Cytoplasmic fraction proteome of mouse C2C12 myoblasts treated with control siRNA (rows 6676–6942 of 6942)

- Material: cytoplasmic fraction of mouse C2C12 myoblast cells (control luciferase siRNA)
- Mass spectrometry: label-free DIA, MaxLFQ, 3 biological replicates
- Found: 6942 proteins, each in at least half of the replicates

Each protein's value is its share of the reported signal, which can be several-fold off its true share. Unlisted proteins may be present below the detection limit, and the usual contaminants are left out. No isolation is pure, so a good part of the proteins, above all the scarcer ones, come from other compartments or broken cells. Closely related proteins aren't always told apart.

gene name	protein name	share (ppm)	found in	annotated in
Recql4	ATP-dependent DNA helicase Q4	4.9	3/3	cytoplasm and nucleus
Scai	Protein SCAI	4.9	3/3	membrane and nucleus
Nxf7	Nuclear RNA export factor 7	4.9	3/3	
Znf740	Zinc finger protein 740	4.9	2/3	nucleus
Cnnm2	Metal transporter CNNM2	4.9	3/3	cell membrane
Senp1	Sentrin-specific protease 1	4.9	2/3	nucleus and cytoplasm
Slco4a1	Solute carrier organic anion transporter family member 4A1	4.9	3/3	cell membrane
Tprn	Taperin	4.9	2/3	cell projection and stereocilium
Paxip1	PAX-interacting protein 1	4.9	3/3	nucleus and chromosome
Plxna3	Plexin-A3	4.8	3/3	cell membrane
Gnptab	N-acetylglucosamine-1-phosphotransferase subunits alpha/beta	4.8	3/3	Golgi
Plscr4	Phospholipid scramblase 4	4.8	3/3	cell membrane and nucleus
Alg10b	Dol-P-Glc:Glc(2)Man(9)GlcNAc(2)-PP-Dol alpha-1,2-glucosyltransferase	4.8	2/3	endoplasmic reticulum
Vangl2	Vang-like protein 2	4.8	3/3	cell membrane
Ints2	Integrator complex subunit 2	4.8	3/3	nucleus and cytoplasm
Senp8	Sentrin-specific protease 8	4.8	3/3	
Pibf1	Progesterone immunomodulatory-binding factor 1	4.8	3/3	
Slc35b1	Solute carrier family 35 member B1	4.8	3/3	endoplasmic reticulum
Pagr1a	PAXIP1-associated glutamate-rich protein 1A	4.8	2/3	nucleus
Ssh2	Protein phosphatase Slingshot homolog 2	4.7	3/3	cytoplasm and cytoskeleton
Pigh	Phosphatidylinositol N-acetylglucosaminyltransferase subunit H	4.7	2/3	cytoplasm
Foxn3	Forkhead box protein N3	4.7	3/3	nucleus
Polr2i	DNA-directed RNA polymerase II subunit RPB9	4.7	3/3	nucleus and nucleolus
Coro2b	Coronin-2B	4.7	3/3	cytoplasm and cytoskeleton
Setd1a	Histone-lysine N-methyltransferase SETD1A	4.7	3/3	nucleus and chromosome
Pla2g7	Platelet-activating factor acetylhydrolase	4.7	2/3	secreted and extracellular space
Chtf8	Chromosome transmission fidelity protein 8 homolog	4.7	3/3	nucleus
Shroom1	Protein Shroom1	4.7	3/3	cytoplasm and cytoskeleton
Talpid3	Protein TALPID3	4.7	3/3	cytoplasm and cytoskeleton
Ccnt2	Cyclin-T2	4.7	2/3	cytoplasm and perinuclear region
Ppan	Suppressor of SWI4 1 homolog	4.7	3/3	nucleus and nucleolus
Atf7ip	Activating transcription factor 7-interacting protein 1	4.7	2/3	nucleus
Zmat3	Zinc finger matrin-type protein 3	4.6	3/3	nucleus and nucleolus
Cep192	Centrosomal protein 192	4.6	3/3	
Thoc7	THO complex subunit 7 homolog	4.6	3/3	cytoplasm and nucleus
2310022A10Rik	RIKEN cDNA 2310022A10 gene	4.6	3/3	
Rad51b	DNA repair protein RAD51 homolog 2	4.6	3/3	nucleus
Tomm22	Mitochondrial import receptor subunit TOM22 homolog	4.6	3/3	mitochondrion
Rhobtb3	Rho-related BTB domain-containing protein 3	4.6	2/3	Golgi
Otud3	OTU domain-containing protein 3	4.6	2/3	cytoplasm and nucleus
Tbrg1	Transforming growth factor beta regulator 1	4.6	2/3	nucleus
Col4a1	Collagen alpha-1(IV) chain	4.6	3/3	secreted and extracellular space
Cd14	Monocyte differentiation antigen CD14	4.6	3/3	cell membrane and secreted
Kdm1b	Lysine-specific histone demethylase 1B	4.5	3/3	nucleus and chromosome
Tinagl1	Tubulointerstitial nephritis antigen-like	4.5	3/3	secreted
Mtg2	Mitochondrial ribosome-associated GTPase 2	4.5	3/3	
Trpv2	Transient receptor potential cation channel subfamily V member 2	4.5	3/3	cell membrane and cytoplasm
Mtbp	Mdm2-binding protein	4.5	3/3	
Zbtb45	Zinc finger and BTB domain-containing protein 45	4.5	3/3	nucleus
Micall1	MICAL-like protein 1	4.5	3/3	recycling endosome membrane and late endosome membrane
Drp2	Dystrophin-related protein 2	4.5	3/3	postsynaptic density and cell projection
Txndc16	Thioredoxin domain-containing protein 16	4.5	3/3	secreted and endoplasmic reticulum
Tpk1	Thiamine pyrophosphokinase 1	4.5	3/3	
Rrs1	Ribosome biogenesis regulatory protein homolog	4.5	2/3	nucleus and nucleolus
Ptp4a2	Protein tyrosine phosphatase type IVA 2	4.4	2/3	cell membrane and early endosome
Terf2	Telomeric repeat-binding factor 2	4.4	2/3	nucleus and chromosome
Mtnd5	NADH-ubiquinone oxidoreductase chain 5	4.4	3/3	mitochondrion
Twnk	Twinkle mtDNA helicase	4.4	3/3	mitochondrion
Tead4	Transcriptional enhancer factor TEF-3	4.4	3/3	nucleus
Kcnj2	Inward rectifier potassium channel 2	4.4	2/3	cell membrane and sarcolemma
Cgnl1	Cingulin-like protein 1	4.4	3/3	cell junction and tight junction
Fv1	Friend virus susceptibility protein 1	4.4	3/3	
Vdr	Vitamin D3 receptor	4.4	3/3	nucleus and cytoplasm
Unkl	Putative E3 ubiquitin-protein ligase UNKL	4.4	2/3	cytoplasm and nucleus
Rtel1	Regulator of telomere elongation helicase 1	4.4	3/3	nucleus
Slc1a3	Excitatory amino acid transporter 1	4.3	2/3	cell membrane
Bap1	Ubiquitin carboxyl-terminal hydrolase BAP1	4.3	3/3	cytoplasm and nucleus
Chd6	Chromodomain-helicase-DNA-binding protein 6	4.3	3/3	nucleus and nucleoplasm
Plk4	Serine/threonine-protein kinase PLK4	4.3	3/3	cytoplasm and cytoskeleton
Tmtc4	Protein O-mannosyl-transferase TMTC4	4.3	3/3	membrane and endoplasmic reticulum
Rcor2	REST corepressor 2	4.3	3/3	nucleus
Zbtb20	Zinc finger and BTB domain-containing protein 20	4.3	3/3	nucleus
Ints5	Integrator complex subunit 5	4.3	2/3	nucleus and cytoplasm
Ckap2l	Cytoskeleton-associated protein 2-like	4.3	2/3	cytoplasm and cytoskeleton
Tysnd1	Peroxisomal leader peptide-processing protease	4.3	2/3	peroxisome
Acp3	Prostatic acid phosphatase	4.3	3/3	secreted and cell membrane
B3GNT2	N-acetyllactosaminide beta-1,3-N-acetylglucosaminyltransferase 2	4.3	3/3	Golgi
Sass6	Spindle assembly abnormal protein 6 homolog	4.3	3/3	cytoplasm and cytoskeleton
Jarid2	Protein Jumonji	4.3	2/3	nucleus
Amotl1	Angiomotin-like protein 1	4.3	3/3	cell junction and tight junction
Kptn	KICSTOR complex protein kaptin	4.3	3/3	lysosome and cell projection
Mocos	Molybdenum cofactor sulfurase	4.2	2/3	
Rnf115	E3 ubiquitin-protein ligase RNF115	4.2	2/3	cytoplasm and cytoplasmic vesicle
Ccnl1	Cyclin-L1	4.2	3/3	nucleus and nucleoplasm
Brca1	Breast cancer type 1 susceptibility protein homolog	4.2	3/3	nucleus and chromosome
Stk11ip	Serine/threonine-protein kinase 11-interacting protein	4.2	3/3	cytoplasm
Tcf4	Transcription factor 4	4.2	3/3	nucleus
Tbc1d19	TBC1 domain family, member 19	4.2	3/3	
Cdt1	DNA replication factor Cdt1	4.2	2/3	nucleus and chromosome
Cebpb	CCAAT/enhancer-binding protein beta	4.2	3/3	nucleus and cytoplasm
Crppa	D-ribitol-5-phosphate cytidylyltransferase	4.1	3/3	cytoplasm and cytosol
Kat2a	Histone acetyltransferase KAT2A	4.1	2/3	nucleus and chromosome
Hmbox1	Homeobox-containing protein 1	4.1	2/3	nucleus and cytoplasm
Ttc9c	Tetratricopeptide repeat protein 9C	4.1	3/3	
Hacl1	2-hydroxyacyl-CoA lyase 1	4.1	3/3	peroxisome
Zfp362	Zinc finger protein 362	4.1	3/3	
Man1a1	Mannosyl-oligosaccharide 1,2-alpha-mannosidase IA	4	3/3	Golgi
Mgam	Maltase-glucoamylase	4	3/3	
Zbtb21	Zinc finger and BTB domain-containing 21	4	3/3	
Cchcr1	Coiled-coil alpha-helical rod protein 1	4	3/3	cytoplasm and nucleus
Dnase1l1	Deoxyribonuclease-1-like 1	4	3/3	endoplasmic reticulum
Thap4	Peroxynitrite isomerase THAP4	4	3/3	cytoplasm and nucleus
Vasn	Vasorin	4	3/3	membrane
Riox1	Ribosomal oxygenase 1	4	2/3	nucleus and nucleolus
Rpf1	Ribosome production factor 1	4	3/3	nucleus and nucleolus
Atf2	Cyclic AMP-dependent transcription factor ATF-2	4	3/3	nucleus and cytoplasm
Zmynd8	Zinc finger, MYND-type-containing 8	4	3/3	
Nup42	Nucleoporin NUP42	4	3/3	nucleus and nuclear pore complex
Erich1	Glutamate-rich 1	4	2/3	
Arhgap24	Rho GTPase-activating protein 24	3.9	2/3	cytoplasm and cytoskeleton
Brms1l	Breast cancer metastasis-suppressor 1-like protein	3.9	2/3	nucleus
Zcchc14	Zinc finger CCHC domain-containing protein 14	3.9	3/3	
Fbxl4	F-box/LRR-repeat protein 4	3.9	2/3	cytoplasm and nucleus
Zbtb1	Zinc finger and BTB domain-containing protein 1	3.9	2/3	nucleus and nucleoplasm
Tbc1d2	TBC1 domain family member 2A	3.9	3/3	cytoplasm and cytoplasmic vesicle
Ap1g2	AP-1 complex subunit gamma-like 2	3.9	3/3	Golgi and cytoplasmic vesicle membrane
Rpf2	Ribosome production factor 2 homolog	3.8	3/3	nucleus and nucleolus
Dock4	Dedicator of cytokinesis protein 4	3.8	3/3	cell membrane and cytoplasm
Utp11	Probable U3 small nucleolar RNA-associated protein 11	3.8	2/3	nucleus and nucleolus
Cwf19l2	CWF19-like protein 2	3.8	2/3	
Pop7	Ribonuclease P protein subunit p20	3.8	3/3	nucleus and nucleolus
Ofd1	Centriole and centriolar satellite protein OFD1	3.8	2/3	cytoplasm and cytoskeleton
Rxylt1	Ribitol-5-phosphate xylosyltransferase 1	3.8	3/3	Golgi
Cdh13	Cadherin-13	3.8	3/3	cell membrane and cytoplasm
Hmg20a	High mobility group protein 20A	3.8	3/3	nucleus
Tfap4	Activator protein 4	3.8	3/3	
Dcp2	m7GpppN-mRNA hydrolase	3.8	3/3	cytoplasm and p-body
Pwwp2b	PWWP domain-containing protein 2B	3.8	3/3	nucleus
Fam104a	Family with sequence similarity 104, member A	3.8	3/3	
Zfp407	Zinc finger protein 407	3.8	3/3	
Coro6	Coronin-6	3.7	3/3	
Rbm20	RNA-binding protein 20	3.7	2/3	nucleus and cytoplasm
Fzr1	Fizzy-related protein homolog	3.7	2/3	
Adam15	Disintegrin and metalloproteinase domain-containing protein 15	3.7	3/3	endomembrane system and cell junction
Gmcl1	Germ cell-less protein-like 1	3.7	2/3	nucleus
Yeats2	YEATS domain-containing protein 2	3.7	2/3	nucleus
Zcchc17	Zinc finger CCHC domain-containing protein 17	3.7	2/3	nucleus and nucleolus
Taf1b	TATA box-binding protein-associated factor RNA polymerase I subunit B	3.7	2/3	nucleus and nucleolus
Aff1	AF4/FMR2 family member 1	3.7	3/3	nucleus
Zc3h12a	Endoribonuclease ZC3H12A	3.7	3/3	nucleus and cytoplasm
Simc1	SUMO-interacting motif-containing protein 1	3.6	3/3	nucleus and pml body
Nfrkb	Nuclear factor related to kappa-B-binding protein	3.6	2/3	nucleus
Rnf34	E3 ubiquitin-protein ligase RNF34	3.6	3/3	cell membrane and endomembrane system
Irs2	Insulin receptor substrate 2	3.6	3/3	cytoplasm and cytosol
Rnf170	E3 ubiquitin-protein ligase RNF170	3.6	3/3	endoplasmic reticulum
Ankrd13b	Ankyrin repeat domain-containing protein 13B	3.6	3/3	cell membrane and late endosome
Spdl1	Protein Spindly	3.6	2/3	cytoplasm and cytoskeleton
Nudt15	Nucleotide triphosphate diphosphatase NUDT15	3.6	3/3	
Gnai1	Guanine nucleotide-binding protein G(i) subunit alpha-1	3.6	3/3	nucleus and cytoplasm
Kdm8	Bifunctional peptidase and arginyl-hydroxylase JMJD5	3.6	3/3	nucleus and chromosome
Ehmt1	Histone-lysine N-methyltransferase EHMT1	3.6	3/3	nucleus and chromosome
Lrif1	Ligand-dependent nuclear receptor-interacting factor 1	3.6	2/3	chromosome and nucleus
Angpt1	Angiopoietin-1	3.6	2/3	secreted
Yars	Tyrosine--tRNA ligase	3.6	2/3	
Zmym5	Zinc finger MYM-type protein 5	3.6	2/3	nucleus
Tspyl1	Testis-specific Y-encoded-like protein 1	3.5	3/3	nucleus and nucleolus
Ahctf1	Protein ELYS	3.5	3/3	chromosome and centromere
Macroh2a1	Core histone macro-H2A.1	3.5	3/3	nucleus and chromosome
Peli2	E3 ubiquitin-protein ligase pellino homolog 2	3.5	3/3	
Sipa1l3	Signal-induced proliferation-associated 1-like protein 3	3.5	2/3	apical cell membrane
Incenp	Inner centromere protein	3.5	3/3	chromosome and centromere
Cox7c	Cytochrome c oxidase subunit 7C, mitochondrial	3.4	2/3	mitochondrion
Kdm6a	Lysine-specific demethylase 6A	3.4	3/3	nucleus
Cox7a2	Cytochrome c oxidase subunit 7A2, mitochondrial	3.4	3/3	mitochondrion
Klhl5	Kelch-like 5	3.4	3/3	
Fut10	GDP-fucose protein O-fucosyltransferase 3	3.4	3/3	endoplasmic reticulum
Znf280d	Zinc finger protein 280D	3.4	2/3	nucleus
Kdelr1	ER lumen protein-retaining receptor 1	3.4	2/3	Golgi and cytoplasmic vesicle
Jade1	Protein Jade-1	3.3	2/3	nucleus and chromosome
Msl1	Male-specific lethal 1 homolog	3.3	2/3	nucleus and nucleoplasm
Sema5a	Semaphorin-5A	3.3	3/3	membrane
Ric1	Guanine nucleotide exchange factor subunit RIC1	3.3	3/3	cytoplasm and cytosol
C2cd2l	Phospholipid transfer protein C2CD2L	3.3	3/3	endoplasmic reticulum and cell membrane
Mblac1	Metallo-beta-lactamase domain-containing protein 1	3.3	3/3	cytoplasm and cytosol
Rsrp1	Arginine/serine-rich protein 1	3.3	2/3	nucleus
Ttc7b	Tetratricopeptide repeat protein 7B	3.3	3/3	cytoplasm and cytosol
Prdm10	PR domain zinc finger protein 10	3.2	3/3	nucleus
Med6	Mediator of RNA polymerase II transcription subunit 6	3.2	2/3	nucleus
Per1	Period circadian protein homolog 1	3.2	3/3	nucleus and cytoplasm
Zbtb7b	Zinc finger and BTB domain-containing protein 7B	3.2	3/3	nucleus
Epb41l4a	Band 4.1-like protein 4A	3.2	2/3	cytoplasm and cytoskeleton
Emsy	BRCA2-interacting transcriptional repressor EMSY	3.2	2/3	nucleus
Zranb3	DNA annealing helicase and endonuclease ZRANB3	3.2	3/3	nucleus and chromosome
Depdc5	GATOR1 complex protein DEPDC5	3.2	3/3	lysosome and cytoplasm
Trim46	Tripartite motif-containing protein 46	3.2	2/3	cell projection and axon
Slc10a7	Sodium/bile acid cotransporter 7	3.1	2/3	cell membrane and endoplasmic reticulum
Prkg1	cGMP-dependent protein kinase 1	3.1	3/3	cytoplasm
Cracd	Capping protein-inhibiting regulator of actin dynamics	3.1	2/3	cytoplasm and cytosol
Lrrcc1	Leucine-rich repeat and coiled-coil domain-containing protein 1	3.1	3/3	cytoplasm and cytoskeleton
Spred1	Sprouty-related, EVH1 domain-containing protein 1	3.1	3/3	cell membrane and membrane
Tnfrsf1a	Tumor necrosis factor receptor superfamily member 1A	3.1	3/3	cell membrane and Golgi
Med19	Mediator of RNA polymerase II transcription subunit 19	3	3/3	nucleus
Mex3a	Mex3 RNA-binding family member A	3	3/3	
Znf629	Zinc finger protein 629	3	3/3	nucleus
Cdk8	Cyclin-dependent kinase 8	3	2/3	nucleus
Taf4	TATA-box-binding protein-associated factor 4	3	2/3	
Chrna1	Acetylcholine receptor subunit alpha	3	3/3	postsynaptic cell membrane and cell membrane
Cyp4v2	Cytochrome P450 4V2	3	3/3	endoplasmic reticulum
Neurl2	Neuralized-like protein 2	3	3/3	cytoplasm
Znf142	Zinc finger protein 142	3	2/3	nucleus
Ly96	Lymphocyte antigen 96	2.9	2/3	secreted and extracellular space
Rmnd1	Required for meiotic nuclear division protein 1 homolog	2.9	2/3	mitochondrion
Cdin1	CDAN1-interacting nuclease 1	2.9	2/3	nucleus and cytoplasm
Pigo	GPI ethanolamine phosphate transferase 3, catalytic subunit	2.8	2/3	endoplasmic reticulum
Mllt3	Protein AF-9	2.8	2/3	nucleus and chromosome
Nphp4	Nephrocystin-4	2.8	3/3	cytoplasm and cytoskeleton
Trak1	Trafficking kinesin-binding protein 1	2.7	2/3	cytoplasm and nucleus
Mier2	Mesoderm induction early response protein 2	2.7	2/3	nucleus
Ncoa5	Nuclear receptor coactivator 5	2.7	2/3	nucleus
Zfp384	Zinc finger protein 384	2.7	2/3	
Sf3b5	Splicing factor 3B subunit 5	2.7	2/3	nucleus
Cntrl	Centriolin	2.7	2/3	cytoplasm and cytoskeleton
Cdca5	Sororin	2.7	2/3	nucleus and chromosome
Tnfrsf23	Tumor necrosis factor receptor superfamily member 23	2.6	2/3	cell membrane
Cdyl	Chromodomain Y-like protein	2.6	2/3	nucleus and chromosome
Topors	E3 ubiquitin-protein ligase Topors	2.6	2/3	nucleus and pml body
Lrp12	Low-density lipoprotein receptor-related protein 12	2.6	2/3	membrane and coated pit
Rgs19	Regulator of G-protein signaling 19	2.6	2/3	membrane
Bub1	Mitotic checkpoint serine/threonine-protein kinase BUB1	2.5	2/3	nucleus and chromosome
Fance	Fanconi anemia, complementation group E	2.5	2/3	
Rassf8	Ras association domain-containing protein 8	2.5	2/3	
Msl2	E3 ubiquitin-protein ligase MSL2	2.5	3/3	nucleus and chromosome
Bard1	BRCA1-associated RING domain protein 1	2.4	2/3	nucleus and cytoplasm
Zrsr2	U2 small nuclear ribonucleoprotein auxiliary factor 35 kDa subunit-related protein 2	2.4	2/3	nucleus
Cabin1	Calcineurin-binding protein 1	2.4	2/3	
Lipe	Hormone-sensitive lipase	2.4	3/3	cell membrane and membrane
Rnf146	E3 ubiquitin-protein ligase RNF146	2.4	2/3	cytoplasm and cytosol
Mphosph8	M-phase phosphoprotein 8	2.4	2/3	nucleus and chromosome
Thap11	THAP domain-containing protein 11	2.3	2/3	nucleus and cytoplasm
Acy3	N-acyl-aromatic-L-amino acid amidohydrolase (carboxylate-forming)	2.3	2/3	apical cell membrane and cytoplasm
Slc5a6	Sodium-dependent multivitamin transporter	2.3	2/3	cell membrane and apical cell membrane
Jdp2	Jun dimerization protein 2	2.3	2/3	nucleus
Ulbp1	UL16-binding protein 1	2.2	3/3	
Tada2b	Transcriptional adapter	2.2	2/3	
Supt3	SPT3, SAGA and STAGA complex component	2.2	2/3	
Tspyl2	Testis-specific Y-encoded-like protein 2	2.2	2/3	nucleus and cytoplasm
Gse1	Genetic suppressor element 1	2.1	2/3	
Mak16	Protein MAK16 homolog	2.1	2/3	nucleus and nucleolus
Fbxo11	F-box only protein 11	2	2/3	nucleus and chromosome
Ezh1	Histone-lysine N-methyltransferase EZH1	2	2/3	nucleus
Brpf3	Bromodomain and PHD finger-containing protein 3	2	2/3	nucleus
Cep162	Centrosomal protein of 162 kDa	2	2/3	cytoplasm and cytoskeleton
Dnajb5	DnaJ homolog subfamily B member 5	2	2/3	
Hbp1	HMG box-containing protein 1	2	2/3	nucleus
Stk35	Serine/threonine-protein kinase 35	2	2/3	nucleus and nucleolus
Fbxl7	F-box/LRR-repeat protein 7	2	2/3	cytoplasm and cytoskeleton
Rybp	RING1 and YY1-binding protein	1.9	2/3	nucleus and cytoplasm
Timm17a	Mitochondrial import inner membrane translocase subunit Tim17-A	1.9	2/3	mitochondrion
Taf1c	TATA box-binding protein-associated factor RNA polymerase I subunit C	1.8	2/3	nucleus and nucleolus
Dcun1d3	DCN1-like protein 3	1.8	2/3	cell membrane and cytoplasm
Paqr4	Progestin and adipoQ receptor family member 4	1.8	2/3	Golgi
Mtco1	Cytochrome c oxidase subunit 1	1.8	2/3	mitochondrion
Zfp217	Zinc finger protein 217	1.8	2/3	
Zfp729b	AA987161 protein	1.7	2/3	
Znf513	Zinc finger protein 513	1.7	2/3	nucleus
Scaf1	Splicing factor, arginine/serine-rich 19	1.7	2/3	nucleus
Ino80c	INO80 complex subunit C	1.7	2/3	nucleus
Vgll4	Transcription cofactor vestigial-like protein 4	1.6	2/3	nucleus
Tmem143	Transmembrane protein 143	1.6	2/3	membrane
Hmgn3	High mobility group nucleosome-binding domain-containing protein 3	1.5	2/3	nucleus
Kmt2a	Histone-lysine N-methyltransferase 2A	1.5	2/3	nucleus
Sgo2a	Shugoshin 2A	1.5	2/3	nucleus and chromosome
Pcgf6	Polycomb group RING finger protein 6	1.5	3/3	nucleus
Msl3	MSL complex subunit 3	1.5	2/3	nucleus
Zbtb14	Zinc finger and BTB domain-containing protein 14	1.4	2/3	nucleus
Osbpl7	Oxysterol-binding protein	1.3	2/3	
Gng12	Guanine nucleotide-binding protein G(I)/G(S)/G(O) subunit gamma-12	0.69	2/3	cell membrane